ywhaqb (14-3-3 protein theta), Danio rerio

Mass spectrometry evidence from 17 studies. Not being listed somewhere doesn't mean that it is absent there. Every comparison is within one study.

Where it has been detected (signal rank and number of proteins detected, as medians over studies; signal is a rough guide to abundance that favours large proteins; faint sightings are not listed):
* endothelial cells [no. 72 of 2000 (1 study)]
* tectum and habenula [no. 68 of 720 (1 study)]
* telencephalon [no. 70 of 700 (1 study)]
* eye [no. 140 of 1700 (2 studies, 110 to 170)]
* atrium [no. 400 of 5300 (1 study)]
* larva [no. 220 of 1300 (1 study)]
* ventricle [no. 500 of 5000 (1 study)]
* medulla oblongata [no. 170 of 580 (1 study)]
* sperm [no. 490 of 4700 (1 study)]
* larval trunk [no. 560 of 5700 (1 study)]
* PAC2 cells [no. 660 of 6400 (1 study)]
* heart atrium [no. 300 of 830 (1 study)]
* embryo [no. 530 of 1500 (3 studies, 120 to 1800)]
* gastrointestinal tract [no. 570 of 1700 (1 study)]
* testis [no. 580 of 1100 (1 study)]
* heart [no. 610 of 1200 (1 study)]

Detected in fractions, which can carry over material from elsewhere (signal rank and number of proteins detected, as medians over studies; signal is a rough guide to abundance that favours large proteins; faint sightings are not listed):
* lens, cortex [no. 73 of 1600 (1 study)]
* lens, nucleus [no. 100 of 1500 (1 study)]
* retina photoreceptors, outer segments [no. 200 of 1000 (1 study)]